Saccharomyces cerevisiae TRM9 tRNA (carboxymethyluridine(34)-5-O)-methyltransferase

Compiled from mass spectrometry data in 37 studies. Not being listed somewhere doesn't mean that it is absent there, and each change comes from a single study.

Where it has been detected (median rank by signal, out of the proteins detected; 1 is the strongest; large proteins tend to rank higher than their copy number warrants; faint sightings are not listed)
cultured cells; rank 2000 of 3800 (34 studies, middle half 1700 to 2200)

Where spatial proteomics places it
cytosol; yeast cells

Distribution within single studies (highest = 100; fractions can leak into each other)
fractions of cultured cells: cytosol 100, 1,000 g pellet 12, 3,000 g pellet 12, 6,000 g pellet 11, down to 24,000 g pellet 7

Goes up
spe1 deletion vs wild type, both under 6 h nitrogen starvation — Saccharomyces cerevisiae BY4741 yeast cells — quantified only in spe1 deletion (n=4)
desiccated and rehydrated soluble fraction vs total lysate — clarified lysate of Saccharomyces cerevisiae BY4742 cells from log-phase culture — 1.7-fold (n=3)

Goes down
FAS2 promoter and 5' UTR swap vs wild type — baker's yeast cells — 1.6-fold (n=4)

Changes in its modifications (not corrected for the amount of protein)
S219 phosphorylation (P49957): nitrogen starvation vs exponential growth, wild type — Saccharomyces cerevisiae wild-type cells grown in synthetic dextrose complete medium — 1.6-fold higher (n=6)